**Threonyl-Tryptophan**

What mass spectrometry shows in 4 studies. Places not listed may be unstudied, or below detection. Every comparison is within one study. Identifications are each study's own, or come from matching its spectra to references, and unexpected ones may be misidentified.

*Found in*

- cultured cells (Eggerthella lenta) | 1 study
- cultured cells (Fusobacterium nucleatum) | 1 study
- feces (Homo sapiens) | 1 study
- cultured cells (Veillonella parvula) | 1 study
- small intestine lumen (microbial community with Homo sapiens) | 1 study
- stool (microbial community with Homo sapiens) | 1 study
- feces (microbial community with Homo sapiens) | 1 study

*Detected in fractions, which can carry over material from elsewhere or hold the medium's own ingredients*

- cultured cells, culture medium (Veillonella parvula) | 1 study

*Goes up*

- colorectal adenoma vs healthy controls — human feces — 2.7-fold (n=30)

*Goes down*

- 48 h vs 6 h of growth in Mega medium — anaerobic liquid cultures of Fusobacterium nucleatum (cells and medium) — 2.3-fold (n=3)